## CHLRE_16g654300v5, Nucleoside diphosphate kinase 6, Chlamydomonas reinhardtii

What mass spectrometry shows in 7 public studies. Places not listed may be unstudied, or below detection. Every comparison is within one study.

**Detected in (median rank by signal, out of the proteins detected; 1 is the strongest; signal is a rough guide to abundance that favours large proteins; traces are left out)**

cultured cells — no. 2400 of 5300 (5 studies, 1400 to 4000)

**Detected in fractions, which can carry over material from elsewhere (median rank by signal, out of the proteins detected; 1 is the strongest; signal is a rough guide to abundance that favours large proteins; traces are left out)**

cilia — no. 88 of 1100 (1 study)
cultured cells, cilia — no. 180 of 820 (1 study)